# Cricetulus griseus Syntaxin-12 (Stx12)

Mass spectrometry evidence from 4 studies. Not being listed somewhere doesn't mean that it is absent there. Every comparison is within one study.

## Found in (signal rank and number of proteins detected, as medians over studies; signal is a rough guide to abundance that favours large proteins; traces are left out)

* CHO-K1GS cells; no. 940 of 4700 (1 study)
* CHO-K1 cells; no. 940 of 3700 (4 studies, 420 to 1700)

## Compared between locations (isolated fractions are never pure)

* small extracellular vesicles vs soluble host cell protein, late death phase — Cricetulus griseus CHO-K1 cells — quantified only in HCP late death (n=2)